Human MDA-MB-468 breast cancer cells 8 hours after replacing methionine with homocysteine in the medium

MDA-MB-468 triple-negative breast cancer cells depend on external methionine and fail to proliferate in medium where homocysteine replaces it. This comparison sets cells held for 8 hours in homocysteine medium against cells in methionine medium.

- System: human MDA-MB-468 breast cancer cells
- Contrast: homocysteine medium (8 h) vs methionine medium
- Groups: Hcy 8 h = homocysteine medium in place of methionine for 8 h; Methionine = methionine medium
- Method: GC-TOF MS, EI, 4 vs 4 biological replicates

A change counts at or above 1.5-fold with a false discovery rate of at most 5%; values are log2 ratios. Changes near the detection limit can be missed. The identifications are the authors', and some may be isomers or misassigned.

Of 134 compounds compared, 2 were higher and 6 lower in “Hcy 8 h” than in “Methionine”.

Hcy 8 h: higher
- Nicotinamide  +0.9, 4/4 agree
- UDP-N-acetylglucosamine  +0.8, 4/4 agree

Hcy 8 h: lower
- 5'-Methylthioadenosine  -1.5, 4/4 agree
- Adenine  -1.5, 4/4 agree
- Homoserine  -1.4, 4/4 agree
- Maltotriose  -1.3, 4/4 agree
- Maltose  -1.1, 4/4 agree
- GABA  -1.0, 4/4 agree

5'-methylthioadenosine, adenine and homoserine remain about three-fold lower. Nicotinamide and UDP-N-acetylglucosamine rise, and GABA, maltose and maltotriose fall.